## Os05g0490200 (Os05g0490200 protein) in Oryza sativa

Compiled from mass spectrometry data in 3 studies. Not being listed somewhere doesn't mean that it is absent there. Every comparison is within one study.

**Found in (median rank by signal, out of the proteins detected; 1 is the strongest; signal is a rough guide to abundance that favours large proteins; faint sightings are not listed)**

- leaf [#2400 of 7000 (2 studies, 2000 to 2800)]
- seed [#2300 of 6000 (1 study)]
- shoot [#2000 of 4300 (1 study)]
- shoot (Oryza sativa with Rhizoctonia solani) [#2200 of 4300 (1 study)]